## MAT1 – Maturation protein in Glycine max [Q42447]

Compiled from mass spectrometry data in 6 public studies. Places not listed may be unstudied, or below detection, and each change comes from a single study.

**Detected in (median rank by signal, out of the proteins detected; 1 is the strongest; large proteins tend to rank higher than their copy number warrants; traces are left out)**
- tempeh (microbial community with Glycine max): rank 34 of 1100 (1 study)
- alternative protein food: rank 93 of 4300 (1 study)
- tofu: rank 55 of 1300 (1 study)
- soy milk: rank 23 of 160 (1 study)
- seed: rank 160 of 3500 (1 study)

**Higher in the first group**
- radicles of germinating soybean seeds; 50 mM CaCl2 vs water: 8.6x (n=3)
- roots including hypocotyl of 4-day-old soybean seedlings, cultivar Enrei; flooding (2 days) vs non-flooded, in wild type: 8.9x (n=3)
- roots including hypocotyl of 4-day-old soybean seedlings, flooding-tolerant mutant line; flooding (2 days) vs non-flooded, in mutant line: 11x (n=3)